## eif3hb (Eukaryotic translation initiation factor 3 subunit H-B), Danio rerio

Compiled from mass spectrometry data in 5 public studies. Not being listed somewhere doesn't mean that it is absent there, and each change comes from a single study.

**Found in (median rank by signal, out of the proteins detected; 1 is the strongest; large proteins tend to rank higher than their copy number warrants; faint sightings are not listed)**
ventricle; #1200 of 5000 (1 study)
atrium; #1300 of 5300 (1 study)
retina; #780 of 1300 (1 study)
liver; #2300 of 5200 (1 study)

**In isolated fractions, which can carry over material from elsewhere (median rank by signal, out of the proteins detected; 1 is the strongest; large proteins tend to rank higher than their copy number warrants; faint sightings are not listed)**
lens, cortex; #200 of 1600 (1 study)
lens, nucleus; #260 of 1500 (1 study)

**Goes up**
day 14 (stationary phase) vs day 8 (exponential phase) [zebrafish PAC2 embryonic cell line cultured cells]: 2.2× (n=4)
day 28 (late stationary phase) vs day 4 (early exponential phase) [zebrafish PAC2 embryonic cell line cultured cells]: 2.4× (n=3)